Metabolite differences between the 6 cm and 2 cm root segments of the Arabidopsis thaliana sweet2 mutant

SWEET2 is a vacuolar sugar uniporter expressed in roots that limits the loss of glucose from root cells. In sweet2 mutant plants grown for three weeks on ArtSoil, the older 6 cm root segment was compared with the segment nearest the tip by GC-MS of polar metabolites.

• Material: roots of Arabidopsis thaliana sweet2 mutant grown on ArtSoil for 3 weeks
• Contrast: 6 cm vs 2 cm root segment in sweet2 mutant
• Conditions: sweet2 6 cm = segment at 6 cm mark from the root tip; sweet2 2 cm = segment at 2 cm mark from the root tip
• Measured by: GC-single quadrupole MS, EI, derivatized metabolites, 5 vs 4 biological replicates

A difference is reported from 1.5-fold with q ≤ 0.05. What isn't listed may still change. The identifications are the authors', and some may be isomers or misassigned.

Of 33 compounds compared, 2 were higher and none lower in “sweet2 6 cm” than in “sweet2 2 cm”.

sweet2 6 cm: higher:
metabolite	fold change
Raffinose	130x
Sucrose	5.9x

Raffinose and sucrose both rise in the older segment, which points to more stored or transported sugar further from the tip. The raffinose increase also appears in the other mutants, so it reflects position along the root more than the loss of SWEET2.